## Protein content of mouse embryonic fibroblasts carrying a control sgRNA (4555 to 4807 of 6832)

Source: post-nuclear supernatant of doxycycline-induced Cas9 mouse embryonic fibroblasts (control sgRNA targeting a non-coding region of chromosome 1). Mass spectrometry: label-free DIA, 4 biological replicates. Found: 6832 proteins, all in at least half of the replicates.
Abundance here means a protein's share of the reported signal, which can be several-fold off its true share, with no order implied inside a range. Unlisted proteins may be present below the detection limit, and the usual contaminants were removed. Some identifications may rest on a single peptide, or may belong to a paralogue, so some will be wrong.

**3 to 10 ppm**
  Malonate--CoA ligase ACSF3, mitochondrial (Acsf3)
  AF4/FMR2 family member 4 (Aff4)
  Arf-GAP with GTPase, ANK repeat and PH domain-containing protein 3 (Agap3)
  Adenylate kinase 4, mitochondrial (Ak4)
  A-kinase anchor protein 10, mitochondrial (Akap10)
  A-kinase anchor protein 13 (Akap13)
  AP-1 complex subunit sigma-2 (Ap1s2)
  ADP-ribosylation factor 2 (Arf2)
  Rho guanine nucleotide exchange factor 18 (Arhgef18)
  Rho guanine nucleotide exchange factor 25 (Arhgef25)
  Rho guanine nucleotide exchange factor 5 (Arhgef5)
  Damage-control phosphatase ARMT1 (Armt1)
  Ankyrin repeat and SOCS box protein 6 (Asb6)
  ATPase family AAA domain-containing protein 5 (Atad5)
  Autophagy protein 5 (Atg5)
  Ubiquitin-like modifier-activating enzyme ATG7 (Atg7)
  Calcium-transporting ATPase type 2C member 1 (Atp2c1)
  Ataxin-7-like protein 3B (Atxn7l3b)
  Beta-1,3-galactosyltransferase 6 (B3galt6)
  Beta-1,4-glucuronyltransferase 1 (B4gat1)
  B-cell receptor-associated protein 29 (Bcap29)
  BCAS3 microtubule associated cell migration factor (Bcas3)
  B-cell CLL/lymphoma 9-like protein (Bcl9l)
  BET1-like protein (Bet1l)
  Bridge-like lipid transfer protein family member 3B (Bltp3b)
  Calcium/calmodulin-dependent protein kinase type 1D (Camk1d)
  Guided entry of tail-anchored proteins factor CAMLG (Camlg)
  Calmodulin-regulated spectrin-associated protein 1 (Camsap1)
  Calpain-7 (Capn7)
  T-complex protein 1 subunit zeta-2 (Cct6b)
  CD9 antigen (Cd9)
  Small ribosomal subunit protein mS37 (Chchd1)
  Chitinase domain-containing protein 1 (Chid1)
  Choline/ethanolamine kinase (Chkb)
  H(+)/Cl(-) exchange transporter 7 (Clcn7)
  Lipid scramblase CLPTM1L (Clptm1l)
  Bifunctional coenzyme A synthase (Coasy)
  Cleavage and polyadenylation specificity factor subunit 4 (Cpsf4)
  Di-N-acetylchitobiase (Ctbs)
  CTD nuclear envelope phosphatase 1 (Ctdnep1)
  Aspartate--tRNA ligase, mitochondrial (Dars2)
  Decreased expression in renal and prostate cancer protein (Derpc)
  Diacylglycerol O-acyltransferase 1 (Dgat1)
  7-dehydrocholesterol reductase (Dhcr7)
  DnaJ homolog subfamily C member 15 (Dnajc15)
  DnaJ homolog subfamily C member 17 (Dnajc17)
  DnaJ homolog subfamily C member 25 (Dnajc25)
  Diphthine methyltransferase (Dph7)
  Dipeptidyl peptidase 8 (Dpp8)
  tRNA-uridine aminocarboxypropyltransferase 1 (Dtwd1)
  Dymeclin (Dym)
  E3 ubiquitin-protein ligase DZIP3 (Dzip3)
  Histone-lysine N-methyltransferase EHMT1 (Ehmt1)
  Eukaryotic translation initiation factor 4E transporter (Eif4enif1)
  Epiplakin (Eppk1)
  General transcription and DNA repair factor IIH helicase/translocase subunit XPB (Ercc3)
  ETS domain-containing transcription factor ERF (Erf)
  Endoplasmic reticulum lectin 1 (Erlec1)
  Fas apoptotic inhibitory molecule 1 (Faim)
  Serine protease FAM111A (Fam111a)
  Protein FAM177A1 (Fam177a1)
  FAST kinase domain-containing protein 2, mitochondrial (Fastkd2)
  Fibulin-5 (Fbln5)
  F-box only protein 2 (Fbxo2)
  F-box only protein 3 (Fbxo3)
  F-box only protein 38 (Fbxo38)
  L-fucose kinase (Fcsk)
  Fasciculation and elongation protein zeta-2 (Fez2)
  FH2 domain-containing protein 1 (Fhdc1)
  Formin-1 (Fmn1)
  Fibronectin type-III domain-containing protein 3A (Fndc3a)
  Forkhead box protein O1 (Foxo1)
  tRNA (cytidine(32)/guanosine(34)-2'-O)-methyltransferase (Ftsj1)
  GDP-fucose protein O-fucosyltransferase 4 (Fut11)
  1,4-alpha-glucan-branching enzyme (Gbe1)
  Ribosome-releasing factor 2, mitochondrial (Gfm2)
  Glycosylated lysosomal membrane protein (Glmp)
  Glucocorticoid modulatory element-binding protein 2 (Gmeb2)
  Glucosamine-6-phosphate deaminase 1 (Gnpda1)
  G patch domain-containing protein 1 (Gpatch1)
  Transcription initiation factor IIA subunit 2 (Gtf2a2)
  General transcription factor IIH subunit 2 (Gtf2h2)
  Glucoside xylosyltransferase 2 (Gxylt2)
  HAUS augmin-like complex subunit 1 (Haus1)
  Heme-binding protein 1 (Hebp1)
  E3 ubiquitin-protein ligase HECTD3 (Hectd3)
  Probable helicase with zinc finger domain (Helz)
  HCLS1-binding protein 3 (Hs1bp3)
  Heparan-sulfate 6-O-sulfotransferase 2 (Hs6st2)
  Interferon-related developmental regulator 2 (Ifrd2)
  Inositol polyphosphate 1-phosphatase (Inpp1)
  Protein Jade-3 (Jade3)
  Probable JmjC domain-containing histone demethylation protein 2C (Jmjd1c)
  Transcription factor JunD (Jund)
  3-ketodihydrosphingosine reductase (Kdsr)
  Kinesin-associated protein 3 (Kifap3)
  Ragulator complex protein LAMTOR2 (Lamtor2)
  Lipid droplet-associated hydrolase (Ldah)
  Low-density lipoprotein receptor-related protein 10 (Lrp10)
  E3 ubiquitin-protein transferase MAEA (Maea)
  Mitogen-activated protein kinase kinase kinase 4 (Map3k4)
  Mitogen-activated protein kinase kinase kinase kinase 4 (Map4k4)
  Protein max (Max)
  Mediator of RNA polymerase II transcription subunit 15 (Med15)
  N(6)-adenosine-methyltransferase catalytic subunit METTL3 (Mettl3)
  Proliferation marker protein Ki-67 (Mki67)
  E3 ubiquitin-protein ligase makorin-2 (Mkrn2)
  Btk-PH-domain binding protein (Mllt1)
  Target of rapamycin complex subunit LST8 (Mlst8)
  MAGUK p55 subfamily member 2 (Mpp2)
  Large ribosomal subunit protein mL63 (Mrpl57)
  Small ribosomal subunit protein uS12m (Mrps12)
  Small ribosomal subunit protein mS40 (Mrps18b)
  Metallothionein-2 (Mt2)
  Mevalonate kinase (Mvk)
  Arylamine N-acetyltransferase 2 (Nat2)
  Neurochondrin (Ncdn)
  Cytoplasmic protein NCK2 (Nck2)
  Nuclear distribution protein nudE homolog 1 (Nde1)
  NADH dehydrogenase [ubiquinone] 1 beta subcomplex subunit 8, mitochondrial (Ndufb8)
  Serine/threonine-protein kinase Nek6 (Nek6)
  Peptide-N(4)-(N-acetyl-beta-glucosaminyl)asparagine amidase (Ngly1)
  H/ACA ribonucleoprotein complex subunit 2 (Nhp2)
  NF-kappa-B inhibitor-interacting Ras-like protein 2 (Nkiras2)
  Nucleolar protein 11 (Nol11)
  H/ACA ribonucleoprotein complex subunit 3 (Nop10)
  Neuropilin-1 (Nrp1)
  Non-structural maintenance of chromosomes element 3 homolog (Nsmce3)
  Cytosolic 5'-nucleotidase 3A (Nt5c3a)
  Acyl-coenzyme A diphosphatase NUDT19 (Nudt19)
  Bis(5'-nucleosyl)-tetraphosphatase [asymmetrical] (Nudt2)
  Kinetochore protein Nuf2 (Nuf2)
  Origin recognition complex subunit 1 (Orc1)
  Origin recognition complex subunit 4 (Orc4)
  ORM1-like protein 2 (Ormdl2)
  Oxysterol-binding protein-related protein 2 (Osbpl2)
  Protein kinase C and casein kinase II substrate protein 3 (Pacsin3)
  Poly(rC)-binding protein 3 (Pcbp3)
  Platelet-derived growth factor receptor beta (Pdgfrb)
  [Pyruvate dehydrogenase (acetyl-transferring)] kinase isozyme 1, mitochondrial (Pdk1)
  Inactive tyrosine-protein kinase PEAK1 (Peak1)
  Pyroglutamyl-peptidase 1 (Pgpep1)
  E3 SUMO-protein ligase PIAS4 (Pias4)
  Protein PIMREG (Pimreg)
  Pirin (Pir)
  Membrane-associated phosphatidylinositol transfer protein 1 (Pitpnm1)
  1-phosphatidylinositol 4,5-bisphosphate phosphodiesterase delta-1 (Plcd1)
  Phospholipid phosphatase 1 (Plpp1)
  Protein PML (Pml)
  Protein O-mannose kinase (Pomk)
  Protein phosphatase 1 regulatory subunit 21 (Ppp1r21)
  Serine/threonine-protein phosphatase 6 regulatory subunit 1 (Ppp6r1)
  Protein kinase C beta type (Prkcb)
  Pre-mRNA-splicing factor 18 (Prpf18)
  Paired mesoderm homeobox protein 2 (Prrx2)
  Phosphatidylserine synthase 2 (Ptdss2)
  Securin (Pttg1)
  Splicing factor C9orf78 homolog (Q3TQI7)
  UPF0688 protein C1orf174 homolog (Q80WR5)
  Ashwin (Q922M7)
  Bombesin receptor-activated protein C6orf89 homolog (Q99KU6)
  Glutaminyl-peptide cyclotransferase-like protein (Qpctl)
  Sulfhydryl oxidase 1 (Qsox1)
  Ras-related protein Rab-4A (Rab4a)
  Prenylated Rab acceptor protein 1 (Rabac1)
  RNA-binding protein 12B-B (Rbm12b2)
  Probable RNA-binding protein 19 (Rbm19)
  Rabenosyn-5 (Rbsn)
  Roquin-1 (Rc3h1)
  Retinol dehydrogenase 14 (Rdh14)
  Receptor expression-enhancing protein 6 (Reep6)
  Reticulophagy regulator 1 (Retreg1)
  Refilin-B (Rflnb)
  MHC class II regulatory factor RFX1 (Rfx1)
  Regulatory factor X-associated protein (Rfxap)
  E3 ubiquitin-protein ligase RING1 (Ring1)
  Ribonuclease T2-A (Rnaset2a/Rnaset2b)
  E3 ubiquitin-protein ligase RNF25 (Rnf25)
  Retinitis pigmentosa 9 protein homolog (rp9)
  Ribosomal protein S6 kinase beta-2 (Rps6kb2)
  Lysine-specific demethylase 9 (Rsbn1)
  Replication termination factor 2 (Rtf2)
  Selenocysteine lyase (Scly)
  Sodium channel modifier 1 (Scnm1)
  Sideroflexin-2 (Sfxn2)
  Shootin-1 (Shtn1)
  Mitochondrial ornithine transporter 1 (Slc25a15)
  High affinity copper uptake protein 1 (Slc31a1)
  Nucleotide sugar transporter SLC35B4 (Slc35b4)
  SWI/SNF-related matrix-associated actin-dependent regulator of chromatin subfamily A containing DEAD/H box 1 (Smarcad1)
  Serine/threonine-protein kinase SMG1 (Smg1)
  Nonsense-mediated mRNA decay factor SMG8 (Smg8)
  Nonsense-mediated mRNA decay factor SMG9 (Smg9)
  Spermine synthase (Sms)
  Striated muscle-specific serine/threonine-protein kinase (Speg)
  Sphingosine kinase 1 (Sphk1)
  SPRY domain-containing protein 7 (Spryd7)
  Sterol regulatory element-binding protein 2 (Srebf2)
  STING ER exit protein (Steep1)
  Syntaxin-17 (Stx17)
  SURP and G-patch domain-containing protein 1 (Sugp1)
  TGF-beta-activated kinase 1 and MAP3K7-binding protein 2 (Tab2)
  Transcription initiation factor TFIID subunit 9 (Taf9)
  Transport and Golgi organization protein 6 homolog (Tango6)
  TBC1 domain family member 25 (Tbc1d25)
  TBC domain-containing protein kinase-like protein (Tbck)
  T-box transcription factor TBX15 (Tbx15)
  Transcription factor 12 (Tcf12)
  Poly(A) RNA polymerase GLD2 (Tent2)
  TGF-beta receptor type-2 (Tgfbr2)
  TLC domain-containing protein 1 (Tlcd1)
  Serine/threonine-protein kinase tousled-like 2 (Tlk2)
  Talin-2 (Tln2)
  Transmembrane protein 106B (Tmem106b)
  Transmembrane protein 192 (Tmem192)
  Transmembrane protein 256 (Tmem256)
  Transmembrane protein 59 (Tmem59)
  Transmembrane protein 9B (Tmem9b)
  Torsin-2A (Tor2a)
  Tumor protein p63-regulated gene 1-like protein (Tprg1l)
  EKC/KEOPS complex subunit Tprkb (Tprkb)
  Protein-tyrosine sulfotransferase 1 (Tpst1)
  Trafficking protein particle complex subunit 6B (Trappc6b)
  TSC22 domain family protein 2 (Tsc22d2)
  Tetraspanin-6 (Tspan6)
  18S rRNA aminocarboxypropyltransferase (Tsr3)
  Tetratricopeptide repeat domain 13 (Ttc13)
  Thioredoxin-like protein 4A (Txnl4a)
  S-adenosyl-L-methionine-dependent tRNA 4-demethylwyosine synthase TYW1 (Tyw1)
  NEDD8-conjugating enzyme UBE2F (Ube2f)
  Ubiquilin-4 (Ubqln4)
  E3 ubiquitin-protein ligase UHRF2 (Uhrf2)
  Ubiquitin carboxyl-terminal hydrolase 38 (Usp38)
  U3 small nucleolar RNA-associated protein 15 homolog (Utp15)
  Valine--tRNA ligase, mitochondrial (Vars2)
  Vasorin (Vasn)
  Protein virilizer homolog (Virma)
  Vacuolar protein sorting-associated protein 26C (Vps26c)
  Vacuolar protein sorting-associated protein 41 homolog (Vps41)
  Syndetin (Vps50)
  WD repeat domain 20 (Wdr20)
  WD repeat-containing protein 37 (Wdr37)
  WD repeat-containing protein 54 (Wdr54)
  Pre-mRNA-splicing regulator WTAP (Wtap)
  NEDD4-like E3 ubiquitin-protein ligase WWP2 (Wwp2)
  Protein YIF1A (Yif1a)
  AN1-type zinc finger protein 2B (Zfand2b)
  AN1-type zinc finger protein 3 (Zfand3)
  Zinc finger FYVE domain-containing protein 16 (Zfyve16)
  Abscission/NoCut checkpoint regulator (Zfyve19)
  Zinc finger protein 281 (Znf281)
  Zinc finger protein 592 (Znf592)
  Zinc-regulated GTPase metalloprotein activator 1 (Zng1)